== FYTTD1 – forty-two-three domain containing 1 in Sus scrofa ==

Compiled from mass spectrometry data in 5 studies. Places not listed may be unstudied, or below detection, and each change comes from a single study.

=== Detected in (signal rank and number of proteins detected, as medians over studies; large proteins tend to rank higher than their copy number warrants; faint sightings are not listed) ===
* lung: rank 2300 of 6100 (1 study)
* pancreas: rank 2500 of 6900 (1 study)
* longissimus dorsi muscle: rank 2500 of 5100 (1 study)
* pancreatic ductal organoids: rank 3400 of 8300 (1 study)
* left ventricle: rank 2800 of 5000 (1 study)
* right ventricle: rank 3000 of 5000 (1 study)
* left atrium: rank 3200 of 5200 (1 study)
* right atrium: rank 3300 of 5200 (1 study)